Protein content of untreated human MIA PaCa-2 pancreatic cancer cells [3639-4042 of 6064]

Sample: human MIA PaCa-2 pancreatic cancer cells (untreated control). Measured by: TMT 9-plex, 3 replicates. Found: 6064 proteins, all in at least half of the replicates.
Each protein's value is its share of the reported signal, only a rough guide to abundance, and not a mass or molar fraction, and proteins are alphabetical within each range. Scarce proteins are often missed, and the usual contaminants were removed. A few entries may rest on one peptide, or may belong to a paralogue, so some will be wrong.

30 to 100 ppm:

| Gene name | Accession | Protein |
| --- | --- | --- |
| AAMDC | Q9H7C9 | Mth938 domain-containing protein |
| ABHD12 | Q8N2K0 | Lysophosphatidylserine lipase ABHD12 |
| ABHD16A | O95870 | Phosphatidylserine lipase ABHD16A |
| ACADS | P16219 | Short-chain specific acyl-CoA dehydrogenase, mitochondrial |
| ACBD6 | Q9BR61 | Acyl-CoA-binding domain-containing protein 6 |
| ACYP1 | P07311 | Acylphosphatase-1 |
| ALDH3B1 | P43353 | Aldehyde dehydrogenase family 3 member B1 |
| ALG10 | Q5BKT4 | Dol-P-Glc:Glc(2)Man(9)GlcNAc(2)-PP-Dol alpha-1,2-glucosyltransferase |
| ALG2 | Q9H553 | Alpha-1,3/1,6-mannosyltransferase ALG2 |
| ALKBH5 | Q6P6C2 | RNA demethylase ALKBH5 |
| ANO6 | Q4KMQ2 | Anoctamin-6 |
| ARHGEF18 | Q6ZSZ5 | Rho guanine nucleotide exchange factor 18 |
| ARL2BP | Q9Y2Y0 | ADP-ribosylation factor-like protein 2-binding protein |
| ARL6IP1 | Q15041 | ADP-ribosylation factor-like protein 6-interacting protein 1 |
| ARL8B | Q9NVJ2 | ADP-ribosylation factor-like protein 8B |
| ARMC8 | Q8IUR7 | Armadillo repeat-containing protein 8 |
| ATOX1 | O00244 | Copper transport protein ATOX1 |
| ATP5F1EP2 | Q5VTU8 | ATP synthase subunit epsilon-like protein, mitochondrial |
| ATP5MC1 | P05496 | ATP synthase F(0) complex subunit C1, mitochondrial |
| ATP5MJ | P56378 | ATP synthase F(0) complex subunit j, mitochondrial |
| ATP6AP2 | O75787 | Renin receptor |
| ATP6V1H | Q9UI12 | V-type proton ATPase subunit H |
| ATRIP | Q8WXE1 | ATR-interacting protein |
| AVL9 | Q8NBF6 | Late secretory pathway protein AVL9 homolog |
| BABAM2 | Q9NXR7 | BRISC and BRCA1-A complex member 2 |
| BAIAP2L1 | Q9UHR4 | BAR/IMD domain-containing adapter protein 2-like 1 |
| BCKDK | O14874 | Branched-chain alpha-ketoacid dehydrogenase kinase |
| BLTP3A | Q6BDS2 | Bridge-like lipid transfer protein family member 3A |
| C11orf98 | E9PRG8 | Uncharacterized protein C11orf98 |
| C1GALT1 | Q9NS00 | Glycoprotein-N-acetylgalactosamine 3-beta-galactosyltransferase 1 |
| CACTIN | Q8WUQ7 | Splicing factor Cactin |
| CAMLG | P49069 | Guided entry of tail-anchored proteins factor CAMLG |
| CAVIN3 | Q969G5 | Caveolae-associated protein 3 |
| CCM2 | Q9BSQ5 | Cerebral cavernous malformations 2 protein |
| CD320 | Q9NPF0 | CD320 antigen |
| CD47 | Q08722 | Leukocyte surface antigen CD47 |
| CDK16 | Q00536 | Cyclin-dependent kinase 16 |
| CDS2 | O95674 | Phosphatidate cytidylyltransferase 2 |
| CENPB | P07199 | Major centromere autoantigen B |
| CEP41 | Q9BYV8 | Centrosomal protein of 41 kDa |
| CHAC2 | Q8WUX2 | Glutathione-specific gamma-glutamylcyclotransferase 2 |
| CHCHD4 | Q8N4Q1 | Mitochondrial intermembrane space import and assembly protein 40 |
| CKAP2 | Q8WWK9 | Cytoskeleton-associated protein 2 |
| CKS2 | P33552 | Cyclin-dependent kinases regulatory subunit 2 |
| CLASRP | Q8N2M8 | CLK4-associating serine/arginine rich protein |
| CLCC1 | Q96S66 | Chloride channel CLIC-like protein 1 |
| CMC2 | Q9NRP2 | COX assembly mitochondrial protein 2 homolog |
| COA1 | Q9GZY4 | Cytochrome c oxidase assembly factor 1 homolog |
| COMMD6 | Q7Z4G1 | COMM domain-containing protein 6 |
| COQ7 | Q99807 | NADPH-dependent 3-demethoxyubiquinone 3-hydroxylase, mitochondrial |
| COQ8B | Q96D53 | Atypical kinase COQ8B, mitochondrial |
| COX7B | P24311 | Cytochrome c oxidase subunit 7B, mitochondrial |
| CPNE8 | Q86YQ8 | Copine-8 |
| CPSF4 | O95639 | Cleavage and polyadenylation specificity factor subunit 4 |
| CTSC | P53634 | Dipeptidyl peptidase 1 |
| CYHR1 | Q6ZMK1 | Cysteine and histidine-rich protein 1 |
| DCP2 | Q8IU60 | m7GpppN-mRNA hydrolase |
| DCTN5 | Q9BTE1 | Dynactin subunit 5 |
| DDX19A | Q9NUU7 | ATP-dependent RNA helicase DDX19A |
| DENND10 | Q8TCE6 | DENN domain-containing protein 10 |
| DENND5B | Q6ZUT9 | DENN domain-containing protein 5B |
| DERPC | P0CG12 | Decreased expression in renal and prostate cancer protein |
| DHX57 | Q6P158 | Putative ATP-dependent RNA helicase DHX57 |
| DPM3 | Q9P2X0 | Dolichol-phosphate mannosyltransferase subunit 3 |
| DPYSL5 | Q9BPU6 | Dihydropyrimidinase-related protein 5 |
| DUS2 | Q9NX74 | tRNA-dihydrouridine(20) synthase [NAD(P)+]-like |
| DUSP11 | O75319 | RNA/RNP complex-1-interacting phosphatase |
| DVL2 | O14641 | Segment polarity protein dishevelled homolog DVL-2 |
| E2F5 | Q15329 | Transcription factor E2F5 |
| EEF1AKMT4 | P0DPD7 | EEF1A lysine methyltransferase 4 |
| EFL1 | Q7Z2Z2 | Elongation factor-like GTPase 1 |
| EI24 | O14681 | Etoposide-induced protein 2.4 homolog |
| ELK1 | P19419 | ETS domain-containing protein Elk-1 |
| ENG | P17813 | Endoglin |
| EPB41L5 | Q9HCM4 | Band 4.1-like protein 5 |
| ERGIC2 | Q96RQ1 | Endoplasmic reticulum-Golgi intermediate compartment protein 2 |
| ERRFI1 | Q9UJM3 | ERBB receptor feedback inhibitor 1 |
| EXOSC5 | Q9NQT4 | Exosome complex component RRP46 |
| FAM133B | Q5BKY9 | Protein FAM133B |
| FHIP2A | Q5W0V3 | FHF complex subunit HOOK interacting protein 2A |
| FIS1 | Q9Y3D6 | Mitochondrial fission 1 protein |
| FNDC3B | Q53EP0 | Fibronectin type III domain-containing protein 3B |
| FRG1 | Q14331 | Protein FRG1 |
| FYCO1 | Q9BQS8 | FYVE and coiled-coil domain-containing protein 1 |
| GABARAP | O95166 | Gamma-aminobutyric acid receptor-associated protein |
| GALE | Q14376 | UDP-glucose 4-epimerase |
| GALK2 | Q01415 | N-acetylgalactosamine kinase |
| GATC | O43716 | Glutamyl-tRNA(Gln) amidotransferase subunit C, mitochondrial |
| GCFC2 | P16383 | Intron Large complex component GCFC2 |
| GGH | Q92820 | Gamma-glutamyl hydrolase |
| GNB1L | Q9BYB4 | Guanine nucleotide-binding protein subunit beta-like protein 1 |
| GTF2H2 | Q13888 | General transcription factor IIH subunit 2 |
| GTF2H3 | Q13889 | General transcription factor IIH subunit 3 |
| GTPBP2 | Q9BX10 | GTP-binding protein 2 |
| GTSE1 | Q9NYZ3 | G2 and S phase-expressed protein 1 |
| GYS2 | P54840 | Glycogen [starch] synthase, liver |
| H3-3A | P84243 | Histone H3.3 |
| HABP4 | Q5JVS0 | Intracellular hyaluronan-binding protein 4 |
| HACL1 | Q9UJ83 | 2-hydroxyacyl-CoA lyase 1 |
| HAUS1 | Q96CS2 | HAUS augmin-like complex subunit 1 |
| HIF1AN | Q9NWT6 | Hypoxia-inducible factor 1-alpha inhibitor |
| HNRNPDL | O14979 | Heterogeneous nuclear ribonucleoprotein D-like |
| HOXB9 | P17482 | Homeobox protein Hox-B9 |
| HPS5 | Q9UPZ3 | BLOC-2 complex member HPS5 |
| HS1BP3 | Q53T59 | HCLS1-binding protein 3 |
| HSCB | Q8IWL3 | Iron-sulfur cluster co-chaperone protein HscB |
| ID1 | P41134 | DNA-binding protein inhibitor ID-1 |
| IFIT5 | Q13325 | Interferon-induced protein with tetratricopeptide repeats 5 |
| IFRD1 | O00458 | Interferon-related developmental regulator 1 |
| IFT27 | Q9BW83 | Intraflagellar transport protein 27 homolog |
| IGSF1 | Q8N6C5 | Immunoglobulin superfamily member 1 |
| IMPACT | Q9P2X3 | Protein IMPACT |
| INCENP | Q9NQS7 | Inner centromere protein |
| INTS11 | Q5TA45 | Integrator complex subunit 11 |
| INTS2 | Q9H0H0 | Integrator complex subunit 2 |
| INTS5 | Q6P9B9 | Integrator complex subunit 5 |
| INTS9 | Q9NV88 | Integrator complex subunit 9 |
| ISG15 | P05161 | Ubiquitin-like protein ISG15 |
| ITCH | Q96J02 | E3 ubiquitin-protein ligase Itchy homolog |
| JAGN1 | Q8N5M9 | Protein jagunal homolog 1 |
| JUND | P17535 | Transcription factor JunD |
| KATNAL2 | Q8IYT4 | Katanin p60 ATPase-containing subunit A-like 2 |
| KDSR | Q06136 | 3-ketodihydrosphingosine reductase |
| KIF20B | Q96Q89 | Kinesin-like protein KIF20B |
| KNOP1 | Q1ED39 | Lysine-rich nucleolar protein 1 |
| KNSTRN | Q9Y448 | Small kinetochore-associated protein |
| LENG8 | Q96PV6 | Leukocyte receptor cluster member 8 |
| LIMA1 | Q9UHB6 | LIM domain and actin-binding protein 1 |
| LIX1L | Q8IVB5 | LIX1-like protein |
| LRRC41 | Q15345 | Leucine-rich repeat-containing protein 41 |
| LUZP1 | Q86V48 | Leucine zipper protein 1 |
| MACROD1 | Q9BQ69 | ADP-ribose glycohydrolase MACROD1 |
| MANEAL | Q5VSG8 | Glycoprotein endo-alpha-1,2-mannosidase-like protein |
| MARCHF5 | Q9NX47 | E3 ubiquitin-protein ligase MARCHF5 |
| MB21D2 | Q8IYB1 | Nucleotidyltransferase MB21D2 |
| MCFD2 | Q8NI22 | Multiple coagulation factor deficiency protein 2 |
| MED16 | Q9Y2X0 | Mediator of RNA polymerase II transcription subunit 16 |
| MED29 | Q9NX70 | Mediator of RNA polymerase II transcription subunit 29 |
| MED4 | Q9NPJ6 | Mediator of RNA polymerase II transcription subunit 4 |
| MED6 | O75586 | Mediator of RNA polymerase II transcription subunit 6 |
| METTL1 | Q9UBP6 | tRNA (guanine-N(7)-)-methyltransferase |
| METTL14 | Q9HCE5 | N(6)-adenosine-methyltransferase non-catalytic subunit METTL14 |
| METTL5 | Q9NRN9 | rRNA N(6)-adenosine-methyltransferase METTL5 |
| MICALL2 | Q8IY33 | MICAL-like protein 2 |
| MINPP1 | Q9UNW1 | Multiple inositol polyphosphate phosphatase 1 |
| MKLN1 | Q9UL63 | Muskelin |
| MON2 | Q7Z3U7 | Protein MON2 homolog |
| MORC2 | Q9Y6X9 | ATPase MORC2 |
| MPC2 | O95563 | Mitochondrial pyruvate carrier 2 |
| MRFAP1 | Q9Y605 | MORF4 family-associated protein 1 |
| MRPL14 | Q6P1L8 | Large ribosomal subunit protein uL14m |
| MRPL20 | Q9BYC9 | Large ribosomal subunit protein bL20m |
| MRPL33 | O75394 | Large ribosomal subunit protein bL33m |
| MRPL35 | Q9NZE8 | Large ribosomal subunit protein bL35m |
| MRPS14 | O60783 | Small ribosomal subunit protein uS14m |
| MRPS15 | P82914 | Small ribosomal subunit protein uS15m |
| MRPS16 | Q9Y3D3 | Small ribosomal subunit protein bS16m |
| MRPS33 | Q9Y291 | Small ribosomal subunit protein mS33 |
| MRPS7 | Q9Y2R9 | Small ribosomal subunit protein uS7m |
| MT-ND3 | P03897 | NADH-ubiquinone oxidoreductase chain 3 |
| MTCH1 | Q9NZJ7 | Mitochondrial carrier homolog 1 |
| MTERF3 | Q96E29 | Transcription termination factor 3, mitochondrial |
| MTG1 | Q9BT17 | Mitochondrial ribosome-associated GTPase 1 |
| MYH14 | Q7Z406 | Myosin-14 |
| MYO6 | Q9UM54 | Unconventional myosin-VI |
| N4BP1 | O75113 | NEDD4-binding protein 1 |
| NAA30 | Q147X3 | N-alpha-acetyltransferase 30 |
| NCAPD3 | P42695 | Condensin-2 complex subunit D3 |
| NECAP1 | Q8NC96 | Adaptin ear-binding coat-associated protein 1 |
| NEDD1 | Q8NHV4 | Protein NEDD1 |
| NEIL2 | Q969S2 | Endonuclease 8-like 2 |
| NHEJ1 | Q9H9Q4 | Non-homologous end-joining factor 1 |
| NKAPD1 | Q6ZUT1 | Uncharacterized protein NKAPD1 |
| NMES1 | Q9C002 | Normal mucosa of esophagus-specific gene 1 protein |
| NOS1AP | O75052 | Carboxyl-terminal PDZ ligand of neuronal nitric oxide synthase protein |
| NOTCH2 | Q04721 | Neurogenic locus notch homolog protein 2 |
| NUDT3 | O95989 | Diphosphoinositol polyphosphate phosphohydrolase 1 |
| NXN | Q6DKJ4 | Nucleoredoxin |
| OSBPL9 | Q96SU4 | Oxysterol-binding protein-related protein 9 |
| OSTC | Q9NRP0 | Oligosaccharyltransferase complex subunit OSTC |
| OVCA2 | Q8WZ82 | Esterase OVCA2 |
| OXNAD1 | Q96HP4 | Oxidoreductase NAD-binding domain-containing protein 1 |
| P3H4 | Q92791 | Endoplasmic reticulum protein SC65 |
| PAPSS1 | O43252 | Bifunctional 3'-phosphoadenosine 5'-phosphosulfate synthase 1 |
| PARL | Q9H300 | Presenilin-associated rhomboid-like protein, mitochondrial |
| PAXX | Q9BUH6 | Protein PAXX |
| PEF1 | Q9UBV8 | Peflin |
| PEX26 | Q7Z412 | Peroxisome assembly protein 26 |
| PEX6 | Q13608 | Peroxisomal ATPase PEX6 |
| PGM3 | O95394 | Phosphoacetylglucosamine mutase |
| PHF20L1 | A8MW92 | PHD finger protein 20-like protein 1 |
| PHKG2 | P15735 | Phosphorylase b kinase gamma catalytic chain, liver/testis isoform |
| PKMYT1 | Q99640 | Membrane-associated tyrosine- and threonine-specific cdc2-inhibitory kinase |
| PKP2 | Q99959 | Plakophilin-2 |
| PKP4 | Q99569 | Plakophilin-4 |
| PLAUR | Q03405 | Urokinase plasminogen activator surface receptor |
| PLEC | Q15149 | Plectin |
| PPIL2 | Q13356 | RING-type E3 ubiquitin-protein ligase PPIL2 |
| PPP3CB | P16298 | Serine/threonine-protein phosphatase 2B catalytic subunit beta isoform |
| PPP4R3B | Q5MIZ7 | Serine/threonine-protein phosphatase 4 regulatory subunit 3B |
| PPT1 | P50897 | Palmitoyl-protein thioesterase 1 |
| PRPF38A | Q8NAV1 | Pre-mRNA-splicing factor 38A |
| PSMG4 | Q5JS54 | Proteasome assembly chaperone 4 |
| PTK2 | Q05397 | Focal adhesion kinase 1 |
| PTPN14 | Q15678 | Tyrosine-protein phosphatase non-receptor type 14 |
| PTX3 | P26022 | Pentraxin-related protein PTX3 |
| PYURF | Q96I23 | Protein preY, mitochondrial |
| RAB23 | Q9ULC3 | Ras-related protein Rab-23 |
| RABAC1 | Q9UI14 | Prenylated Rab acceptor protein 1 |
| RAD23A | P54725 | UV excision repair protein RAD23 homolog A |
| RB1CC1 | Q8TDY2 | RB1-inducible coiled-coil protein 1 |
| RBBP7 | Q16576 | Histone-binding protein RBBP7 |
| RBCK1 | Q9BYM8 | RanBP-type and C3HC4-type zinc finger-containing protein 1 |
| RBFOX2 | O43251 | RNA binding protein fox-1 homolog 2 |
| RBM33 | Q96EV2 | RNA-binding protein 33 |
| RFX5 | P48382 | DNA-binding protein RFX5 |
| RIOK1 | Q9BRS2 | Serine/threonine-protein kinase RIO1 |
| RNGTT | O60942 | mRNA-capping enzyme |
| RPP38 | P78345 | Ribonuclease P protein subunit p38 |
| RRAS | P10301 | Ras-related protein R-Ras |
| RSBN1 | Q5VWQ0 | Lysine-specific demethylase 9 |
| RWDD1 | Q9H446 | RWD domain-containing protein 1 |
| S100A2 | P29034 | Protein S100-A2 |
| SAP130 | Q9H0E3 | Histone deacetylase complex subunit SAP130 |
| SCAF8 | Q9UPN6 | SR-related and CTD-associated factor 8 |
| SCD | O00767 | Stearoyl-CoA desaturase |
| SCO2 | O43819 | Protein SCO2 homolog, mitochondrial |
| SERBP1 | Q8NC51 | SERPINE1 mRNA-binding protein 1 |
| SERINC1 | Q9NRX5 | Serine incorporator 1 |
| SERINC3 | Q13530 | Serine incorporator 3 |
| SETD1A | O15047 | Histone-lysine N-methyltransferase SETD1A |
| SHPK | Q9UHJ6 | Sedoheptulokinase |
| SLC19A1 | P41440 | Reduced folate transporter |
| SLC1A4 | P43007 | Neutral amino acid transporter A |
| SLC5A6 | Q9Y289 | Sodium-dependent multivitamin transporter |
| SMAD3 | P84022 | Mothers against decapentaplegic homolog 3 |
| SMDT1 | Q9H4I9 | Essential MCU regulator, mitochondrial |
| SMG6 | Q86US8 | Telomerase-binding protein EST1A |
| SNRPD1 | P62314 | Small nuclear ribonucleoprotein Sm D1 |
| SNUPN | O95149 | Snurportin-1 |
| SNX7 | Q9UNH6 | Sorting nexin-7 |
| SPAG1 | Q07617 | Sperm-associated antigen 1 |
| SPNS1 | Q9H2V7 | Protein spinster homolog 1 |
| SPRYD7 | Q5W111 | SPRY domain-containing protein 7 |
| sp_SUMO1_HUMAN_ | sp_SUMO1_HUMAN_ |  |
| SRGAP1 | Q7Z6B7 | SLIT-ROBO Rho GTPase-activating protein 1 |
| STAT6 | P42226 | Signal transducer and activator of transcription 6 |
| STAU2 | Q9NUL3 | Double-stranded RNA-binding protein Staufen homolog 2 |
| STX10 | O60499 | Syntaxin-10 |
| STX6 | O43752 | Syntaxin-6 |
| SUZ12 | Q15022 | Polycomb protein SUZ12 |
| SYNJ1 | O43426 | Synaptojanin-1 |
| TAF4 | O00268 | Transcription initiation factor TFIID subunit 4 |
| TBC1D10B | Q4KMP7 | TBC1 domain family member 10B |
| TBC1D24 | Q9ULP9 | TBC1 domain family member 24 |
| TBC1D9B | Q66K14 | TBC1 domain family member 9B |
| TCF25 | Q9BQ70 | Ribosome quality control complex subunit TCF25 |
| TCF4 | P15884 | Transcription factor 4 |
| TDRD3 | Q9H7E2 | Tudor domain-containing protein 3 |
| TENT4B | Q8NDF8 | Terminal nucleotidyltransferase 4B |
| TEX2 | Q8IWB9 | Testis-expressed protein 2 |
| TFPI | P10646 | Tissue factor pathway inhibitor |
| TICRR | Q7Z2Z1 | Treslin |
| TIMP1 | P01033 | Metalloproteinase inhibitor 1 |
| TJAP1 | Q5JTD0 | Tight junction-associated protein 1 |
| TMED1 | Q13445 | Transmembrane emp24 domain-containing protein 1 |
| TMEM11 | P17152 | Transmembrane protein 11, mitochondrial |
| TMEM165 | Q9HC07 | Putative divalent cation/proton antiporter TMEM165 |
| TMEM245 | Q9H330 | Transmembrane protein 245 |
| TNFRSF6B | O95407 | Tumor necrosis factor receptor superfamily member 6B |
| TOM1 | O60784 | Target of Myb1 membrane trafficking protein |
| TRABD | Q9H4I3 | TraB domain-containing protein |
| TRAPPC4 | Q9Y296 | Trafficking protein particle complex subunit 4 |
| TRAPPC5 | Q8IUR0 | Trafficking protein particle complex subunit 5 |
| TRIM26 | Q12899 | Tripartite motif-containing protein 26 |
| TRIM47 | Q96LD4 | E3 ubiquitin-protein ligase TRIM47 |
| TRIOBP | Q9H2D6 | TRIO and F-actin-binding protein |
| TRMU | O75648 | Mitochondrial tRNA-specific 2-thiouridylase 1 |
| TRUB2 | O95900 | Pseudouridylate synthase TRUB2, mitochondrial |
| TSPYL1 | Q9H0U9 | Testis-specific Y-encoded-like protein 1 |
| TST | Q16762 | Thiosulfate sulfurtransferase |
| TXN2 | Q99757 | Thioredoxin, mitochondrial |
| UBE2Q1 | Q7Z7E8 | Ubiquitin-conjugating enzyme E2 Q1 |
| UBE2V2 | Q15819 | Ubiquitin-conjugating enzyme E2 variant 2 |
| UBL7 | Q96S82 | Ubiquitin-like protein 7 |
| UFC1 | Q9Y3C8 | Ubiquitin-fold modifier-conjugating enzyme 1 |
| UGT2B17 | O75795 | UDP-glucuronosyltransferase 2B17 |
| UQCRQ | O14949 | Cytochrome b-c1 complex subunit 8 |
| URGCP | Q8TCY9 | Up-regulator of cell proliferation |
| USE1 | Q9NZ43 | Vesicle transport protein USE1 |
| VIPAS39 | Q9H9C1 | Spermatogenesis-defective protein 39 homolog |
| VPS26B | Q4G0F5 | Vacuolar protein sorting-associated protein 26B |
| VPS51 | Q9UID3 | Vacuolar protein sorting-associated protein 51 homolog |
| WDR4 | P57081 | tRNA (guanine-N(7)-)-methyltransferase non-catalytic subunit WDR4 |
| WDR59 | Q6PJI9 | GATOR2 complex protein WDR59 |
| XPO6 | Q96QU8 | Exportin-6 |
| XXYLT1 | Q8NBI6 | Xyloside xylosyltransferase 1 |
| YBX3 | P16989 | Y-box-binding protein 3 |
| YIPF4 | Q9BSR8 | Protein YIPF4 |
| YTHDF1 | Q9BYJ9 | YTH domain-containing family protein 1 |
| YTHDF3 | Q7Z739 | YTH domain-containing family protein 3 |
| ZBTB7A | O95365 | Zinc finger and BTB domain-containing protein 7A |
| ZC3H14 | Q6PJT7 | Zinc finger CCCH domain-containing protein 14 |
| ZMYND11 | Q15326 | Zinc finger MYND domain-containing protein 11 |
| ZNF217 | O75362 | Zinc finger protein 217 |
| ZNF593 | O00488 | Zinc finger protein 593 |
| ZNF800 | Q2TB10 | Zinc finger protein 800 |
| ZNF830 | Q96NB3 | Zinc finger protein 830 |
| ZYG11B | Q9C0D3 | Protein zyg-11 homolog B |
| ZZEF1 | O43149 | Zinc finger ZZ-type and EF-hand domain-containing protein 1 |

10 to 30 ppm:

| Gene name | Protein id | Description |
| --- | --- | --- |
| AAGAB | Q6PD74 | Alpha- and gamma-adaptin-binding protein p34 |
| ANAPC4 | Q9UJX5 | Anaphase-promoting complex subunit 4 |
| ARAF | P10398 | Serine/threonine-protein kinase A-Raf |
| ARL6IP6 | Q8N6S5 | ADP-ribosylation factor-like protein 6-interacting protein 6 |
| ATG13 | O75143 | Autophagy-related protein 13 |
| ATR | Q13535 | Serine/threonine-protein kinase ATR |
| C19orf47 | Q8N9M1 | Uncharacterized protein C19orf47 |
| C2orf69 | Q8N8R5 | Mitochondrial protein C2orf69 |
| C8orf82 | Q6P1X6 | UPF0598 protein C8orf82 |
| CBX8 | Q9HC52 | Chromobox protein homolog 8 |
| CD63 | P08962 | CD63 antigen |
| CDC34 | P49427 | Ubiquitin-conjugating enzyme E2 R1 |
| CDCA7 | Q9BWT1 | Cell division cycle-associated protein 7 |
| CDK2AP2 | O75956 | Cyclin-dependent kinase 2-associated protein 2 |
| CEP170 | Q5SW79 | Centrosomal protein of 170 kDa |
| CEP192 | Q8TEP8 | Centrosomal protein of 192 kDa |
| CNOT11 | Q9UKZ1 | CCR4-NOT transcription complex subunit 11 |
| CNOT4 | O95628 | CCR4-NOT transcription complex subunit 4 |
| CNOT7 | Q9UIV1 | CCR4-NOT transcription complex subunit 7 |
| CYB5A | P00167 | Cytochrome b5 |
| CYBC1 | Q9BQA9 | Cytochrome b-245 chaperone 1 |
| DBR1 | Q9UK59 | Lariat debranching enzyme |
| DHPS | P49366 | Deoxyhypusine synthase |
| DHRS7 | Q9Y394 | Dehydrogenase/reductase SDR family member 7 |
| DOP1B | Q9Y3R5 | Protein DOP1B |
| DPCD | Q9BVM2 | Protein DPCD |
| EEF2K | O00418 | Eukaryotic elongation factor 2 kinase |
| EMC10 | Q5UCC4 | ER membrane protein complex subunit 10 |
| ENOSF1 | Q7L5Y1 | Mitochondrial enolase superfamily member 1 |
| FBXO6 | Q9NRD1 | F-box only protein 6 |
| FLYWCH2 | Q96CP2 | FLYWCH family member 2 |
| GPN1 | Q9HCN4 | GPN-loop GTPase 1 |
| HABP2 | Q14520 | Factor VII-activating protease |
| HELZ | P42694 | Probable helicase with zinc finger domain |
| HNRNPD | Q14103 | Heterogeneous nuclear ribonucleoprotein D0 |
| IAH1 | Q2TAA2 | Isoamyl acetate-hydrolyzing esterase 1 homolog |
| INPP1 | P49441 | Inositol polyphosphate 1-phosphatase |
| ITPRID2 | P28290 | Protein ITPRID2 |
| KIF22 | Q14807 | Kinesin-like protein KIF22 |
| LDHAL6A | Q6ZMR3 | L-lactate dehydrogenase A-like 6A |
| LYRM4 | Q9HD34 | LYR motif-containing protein 4 |
| MEN1 | O00255 | Menin |
| MGA | Q8IWI9 | MAX gene-associated protein |
| MGAT2 | Q10469 | Alpha-1,6-mannosyl-glycoprotein 2-beta-N-acetylglucosaminyltransferase |
| MRPL34 | Q9BQ48 | Large ribosomal subunit protein bL34m |
| MTARC2 | Q969Z3 | Mitochondrial amidoxime reducing component 2 |
| NAA40 | Q86UY6 | N-alpha-acetyltransferase 40 |
| NEURL4 | Q96JN8 | Neuralized-like protein 4 |
| NKAP | Q8N5F7 | NF-kappa-B-activating protein |
| NUB1 | Q9Y5A7 | NEDD8 ultimate buster 1 |
| OS9 | Q13438 | Protein OS-9 |
| PARVB | Q9HBI1 | Beta-parvin |
| PCLAF | Q15004 | PCNA-associated factor |
| PDCD2L | Q9BRP1 | Programmed cell death protein 2-like |
| PHF23 | Q9BUL5 | PHD finger protein 23 |
| PIP4K2C | Q8TBX8 | Phosphatidylinositol 5-phosphate 4-kinase type-2 gamma |
| PLCG2 | P16885 | 1-phosphatidylinositol 4,5-bisphosphate phosphodiesterase gamma-2 |
| POMK | Q9H5K3 | Protein O-mannose kinase |
| PPM1A | P35813 | Protein phosphatase 1A |
| PRXL2A | Q9BRX8 | Peroxiredoxin-like 2A |
| PTPRS | Q13332 | Receptor-type tyrosine-protein phosphatase S |
| RAB24 | Q969Q5 | Ras-related protein Rab-24 |
| RAB33B | Q9H082 | Ras-related protein Rab-33B |
| RAB5B | P61020 | Ras-related protein Rab-5B |
| RABEP2 | Q9H5N1 | Rab GTPase-binding effector protein 2 |
| RABL3 | Q5HYI8 | Rab-like protein 3 |
| RANBP9 | Q96S59 | Ran-binding protein 9 |
| RRAGC | Q9HB90 | Ras-related GTP-binding protein C |
| RTF2 | Q9BY42 | Replication termination factor 2 |
| SAMD1 | Q6SPF0 | Sterile alpha motif domain-containing protein 1 |
| SDHD | O14521 | Succinate dehydrogenase [ubiquinone] cytochrome b small subunit, mitochondrial |
| SDSL | Q96GA7 | Serine dehydratase-like |
| SERPINB7 | O75635 | Serpin B7 |
| SGSH | P51688 | N-sulphoglucosamine sulphohydrolase |
| SLC30A5 | Q8TAD4 | Proton-coupled zinc antiporter SLC30A5 |
| SLC35A3 | Q9Y2D2 | UDP-N-acetylglucosamine transporter |
| SLC9A6 | Q92581 | Sodium/hydrogen exchanger 6 |
| STAM2 | O75886 | Signal transducing adapter molecule 2 |
| TIMM17B | O60830 | Mitochondrial import inner membrane translocase subunit Tim17-B |
| TMED9 | Q9BVK6 | Transmembrane emp24 domain-containing protein 9 |
| TMEM192 | Q8IY95 | Transmembrane protein 192 |
| TMEM30A | Q9NV96 | Cell cycle control protein 50A |
| TONSL | Q96HA7 | Tonsoku-like protein |
| TRAFD1 | O14545 | TRAF-type zinc finger domain-containing protein 1 |
| TTI2 | Q6NXR4 | TELO2-interacting protein 2 |
| VAMP8 | Q9BV40 | Vesicle-associated membrane protein 8 |
| WASHC2C | Q9Y4E1 | WASH complex subunit 2C |
| WDR48 | Q8TAF3 | WD repeat-containing protein 48 |
| YTHDC2 | Q9H6S0 | 3'-5' RNA helicase YTHDC2 |
| ZC3H7A | Q8IWR0 | Zinc finger CCCH domain-containing protein 7A |
| ZFP91 | Q96JP5 | E3 ubiquitin-protein ligase ZFP91 |
| ZMYND8 | Q9ULU4 | MYND-type zinc finger-containing chromatin reader ZMYND8 |
| ZNF451 | Q9Y4E5 | E3 SUMO-protein ligase ZNF451 |
| ZNG1C | Q5JTY5 | Zinc-regulated GTPase metalloprotein activator 1C |